# CCN2 CCN family member 2, Sus scrofa [O19113]

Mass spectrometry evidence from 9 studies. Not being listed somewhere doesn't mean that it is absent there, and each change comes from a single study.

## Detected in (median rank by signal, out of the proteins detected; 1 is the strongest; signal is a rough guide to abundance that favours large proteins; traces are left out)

  anterior pituitary cells | rank 900 of 6400 (1 study)
  blood plasma | rank 420 of 1000 (1 study)
  cerebrospinal fluid | rank 440 of 740 (1 study)
  granulosa cells | rank 1000 of 3100 (1 study)
  glomerulus | rank 880 of 1400 (1 study)
  heart | rank 1400 of 2400 (1 study)
  lung | rank 2600 of 4600 (1 study)
  endometrium | rank 3200 of 5100 (1 study)
  lung | rank 4200 of 6100 (1 study)